# Lipids of liver from high-fat-fed female fat-1 transgenic mice after saline gavage (positive-mode 2D LC-MS) (rows 1–190 of 951)

Female mice carrying the Caenorhabditis elegans fat-1 gene were fed a 60% high-fat diet for 12 weeks. The gene encodes an omega-3 desaturase that lets mammalian cells convert omega-6 fatty acids into omega-3 fatty acids. These animals then received saline by oral gavage as the control for an ethanol binge, and livers were taken 9 hours later. Lipids were extracted by the Folch method and profiled by comprehensive HILIC × reversed-phase LC-MS in positive ion mode.

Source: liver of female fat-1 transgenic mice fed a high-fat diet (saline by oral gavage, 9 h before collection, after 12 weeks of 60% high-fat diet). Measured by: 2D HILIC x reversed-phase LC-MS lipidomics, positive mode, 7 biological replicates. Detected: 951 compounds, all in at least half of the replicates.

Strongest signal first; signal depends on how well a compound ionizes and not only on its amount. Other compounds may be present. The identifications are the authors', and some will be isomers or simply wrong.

  PC 16:0_18:2
  PC 16:0_20:4
  PC 36:2
  TG 16:0_18:1_18:2
  PC 40:7
  PC 18:0_18:1
  TG 16:0_18:2_18:3
  PE 18:0_22:6
  TG 18:1_18:2_18:2
  TG 18:1_18:2_18:3
  SM 34:1;O2
  PE 16:0_20:4
  TG 16:0_18:2_22:6
  PC 36:4
  PC 38:6
  TG 18:1_18:2_20:4
  PC 16:0_18:1
  PC 16:0_16:0
  SM 42:2;O2
  TG 16:0_16:1_18:1
  TG 16:0_16:1_18:2
  Coenzyme Q9
  PC 18:0_20:4
  PI 20:4_18:0
  DG 18:1_18:2
  TG 16:0_18:1_18:1
  TG 16:0_16:0_18:1
  TG 16:0_18:2_20:5
  PC 18:2_20:4
  TG 16:0_18:0_22:6
  SM 42:1;O2
  PE 18:0_18:2
  TG 18:0_18:1_18:1
  SM 40:1;O2
  PC 36:5
  TG 18:1_18:2_22:6
  TG 16:1_16:1_18:2
  TG 16:1_18:2_18:3
  PC 16:0_18:0
  DG 16:0_18:2
  PE 16:1_18:1
  SM 18:1;O2/18:0
  SM 41:1;O2
  PC 17:0_20:4
  TG 16:1_18:2_22:6
  TG 16:0_18:1_22:4
  TG 18:1_18:1_20:1
  PC 18:1_18:2
  PC 40:8
  TG 18:1_18:2_22:5
  TG 18:0_18:0_18:1
  DG 16:0_18:1
  TG 18:1_18:1_18:1
  PC 18:0_22:6
  TG 16:0_20:4_22:6
  PC 32:1
  TG 18:1_20:1_18:2
  PC 17:0_18:2
  SM 38:1;O2
  PC 39:6
  PC 40:5
  DG 18:1_20:4
  PC 16:0_18:3
  PC 16:0_22:4
  TG 17:0_18:1_18:1
  TG 14:0_16:1_18:2
  TG 14:0_16:1_18:1
  TG 16:0_22:6_22:6
  PE P-16:0_20:4
  TG 16:0_17:1_18:2
  PE P-18:0_20:4
  TG 17:0_18:1_18:2
  TG 14:0_18:2_22:6
  TG 16:0_17:1_18:1
  Coenzyme Q8
  TG 18:0_18:1_20:1
  PC 35:1
  PE 18:1_20:1
  PE 18:0_20:5
  SM 17:1;O2/16:0
  DG 16:0_20:4
  Cer 18:1;O2/24:1
  TG 17:1_18:1_18:2
  TG 16:0_18:2_20:4
  Cer 18:1;O2/16:0
  PC 18:1_20:1
  LPE 20:4
  TG 16:0_18:1_24:6
  PC 16:1_22:6
  TG 18:1_18:1_22:4
  TG 14:0_16:0_18:1
  DG 16:1_18:2
  SM 41:2;O2
  TG 18:1_20:3_22:6
  SM 18:1;O2/22:1
  SM 34:0;O2
  PE P-16:0_22:6
  PC 18:1_22:6
  PC 15:1_19:0;COOH
  PC 34:3
  DG 18:1_20:3
  PC 40:4
  PC O-32:0
  PC 15:1_21:0;COOH
  SM 35:1;O2
  NAE 16:1
  PE P-18:0_22:6
  PC 14:0_18:2
  PC 34:0
  DG 18:2_22:6
  TG 18:1_20:4_22:6
  CL 36:3_36:4
  SM 39:1;O2
  PC 18:0_20:5
  PC 16:1_20:4
  PC O-34:1
  TG 18:2_18:3_22:6
  PC 16:0_20:3
  DG 18:1_22:5
  NAE 16:2
  Cer 18:1;O2/18:0
  PC O-16:1_20:4
  TG 16:0_17:0_18:1
  TG 12:0_16:0_18:2
  CAR 18:1
  PC O-41:3
  TG 17:1_18:2_18:2
  Cer 18:1;O2/22:0
  TG 14:1_16:1_18:2
  PC 40:6
  PC 37:5
  PE 18:0_18:1
  DG 18:1_20:2
  PC 15:0_18:2
  DG 18:0_18:1
  PC 37:6
  PE 39:6
  TG 16:0_18:0_18:0
  PC 16:0_16:1
  TG 18:1_18:1_18:2
  PE 17:0_20:4
  PC 16:1_16:1
  PE 16:0_20:3
  DG 18:2_18:3
  PC 39:4
  PE 18:0_22:5
  PC 35:2
  PC 16:0_7:1COOH
  TG 18:0_18:1_22:4
  TG 16:0_18:1_24:1
  DG 18:2_20:4
  PE 20:4_18:2
  PS 18:0_18:1
  CAR 16:0
  HexCer 18:1;O2/24:0
  PE 18:0_22:4
  PC 38:3
  TG 16:0_16:0_16:0
  PC 18:0_22:5
  TG 18:1_19:1_18:2
  PC 15:0_20:4
  Cer 18:1;O2/23:0
  HexCer 18:1;O2/16:0
  DG 18:1_22:4
  PC 39:7
  TG 18:1_20:4_22:4
  PC 37:4
  SM 36:0;O2
  TG 15:0_16:0_18:2
  TG 18:1_18:2_20:2
  HexCer 18:1;O2/22:0
  SM 36:2;O2
  PC O-16:0_22:6
  TG 18:1_22:6_22:6
  Coenzyme Q10
  TG 17:1_18:2_18:3
  PC 42:7
  TG 14:0_16:0_16:1
  PE 24:6_16:0
  PC O-40:7
  SM 18:2;O2/16:0
  PC 33:1
  TG 16:1_18:3_22:6
  PE P-18:1_22:6
  TG 18:1_20:1_20:2
  HexCer 18:1;O2/24:1
  PC 33:2;COOH
  DG 16:0_20:5
  PE 18:1_22:6
  LPE 22:6

Phosphatidylcholines with linoleate or arachidonate chains head the list, alongside many triacylglycerols, as expected for a liver on a high-fat diet. Triacylglycerols carrying the omega-3 acyl chains 22:6 and 20:5 are readily detected, in keeping with the fat-1 background. Coenzyme Q9 ranks well above coenzyme Q10, matching the ubiquinone pattern typical of rodent liver.